## proteasome subunit beta type-5 (PSMB5), Sus scrofa [XP_001924480.2]

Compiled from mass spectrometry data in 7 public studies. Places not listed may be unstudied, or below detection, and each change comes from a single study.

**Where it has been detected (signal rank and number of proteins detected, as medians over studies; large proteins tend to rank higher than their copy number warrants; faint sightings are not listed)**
- pancreatic ductal organoids: no. 880 of 8300 (1 study)
- artery: no. 610 of 2100 (1 study)
- lung: no. 700 of 2400 (1 study)
- airway leukocytes: no. 930 of 2400 (1 study)
- pancreas: no. 1700 of 6900 (1 study)
- heart left ventricle: no. 770 of 1300 (1 study)
- lung lower lobe: no. 1500 of 3200 (1 study)
- lung upper lobe: no. 1600 of 2900 (1 study)

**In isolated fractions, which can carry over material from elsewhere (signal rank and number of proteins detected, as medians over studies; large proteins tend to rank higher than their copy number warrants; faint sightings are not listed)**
- seminal plasma, extracellular vesicles: no. 370 of 1800 (1 study)